## CSD3 (Superoxide dismutase [Cu-Zn] 3) in Arabidopsis thaliana [Q9FK60]

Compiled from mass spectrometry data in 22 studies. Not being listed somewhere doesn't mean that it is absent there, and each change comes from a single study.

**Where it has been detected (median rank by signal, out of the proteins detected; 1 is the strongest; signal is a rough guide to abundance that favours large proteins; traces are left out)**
• seed	no. 1000 of 4600 (2 studies, 890 to 1200)
• embryo	no. 760 of 1900 (1 study)
• whole plant	no. 1900 of 6500 (3 studies, 1600 to 4400)
• dry seed	no. 1400 of 2800 (1 study)
• leaf	no. 1400 of 2800 (3 studies, 640 to 2900)
• seedling	no. 2200 of 5300 (6 studies, 610 to 3200)
• rosette	no. 2000 of 4600 (2 studies, 1500 to 2600)

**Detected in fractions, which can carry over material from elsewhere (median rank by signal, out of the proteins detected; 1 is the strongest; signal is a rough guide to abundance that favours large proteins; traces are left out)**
• leaf apoplast, apoplastic fluid	no. 330 of 1800 (1 study)
• leaf apoplast, apoplastic fluid (Arabidopsis thaliana with Albugo laibachii)	no. 350 of 2000 (1 study)
• leaf apoplast, apoplastic fluid (Arabidopsis thaliana with Albugo candida)	no. 370 of 2000 (1 study)
• seed, monosomes	no. 970 of 6300 (1 study)
• seed, polysomes	no. 1700 of 6400 (1 study)

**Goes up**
• leaves of 28-day-old Arabidopsis thaliana plants; pNHP1 line vs wild type: 2.7x (n=3)
• leaves of 28-day-old Arabidopsis thaliana plants; pNHP2 line vs wild type: 2.1x (n=3)
• seeds of Arabidopsis thaliana accession Cvi-0 vs seeds of Arabidopsis thaliana accession Col-0; Cvi-0 vs Col-0, imbibed seeds, monosomal fraction: 2.1x (n=3)
• Arabidopsis thaliana plants; carbon starvation vs control with carbon, in atg7 knockout: 1.5x (n=4)

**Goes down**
• rosettes of three-week-old Arabidopsis thaliana Col-0 plants; 20 mM H2O2 (30 min) vs water control: quantified only in control 30 min (n=5)
• seedlings of Arabidopsis thaliana Col-0; 150 mM NaCl for 2 days vs untreated, in Col-0: quantified only in Col-0 control (n=3)
• Arabidopsis thaliana plants; nitrogen starvation vs control with nitrogen, in atg8 nine-gene mutant: 1.7x (n=4)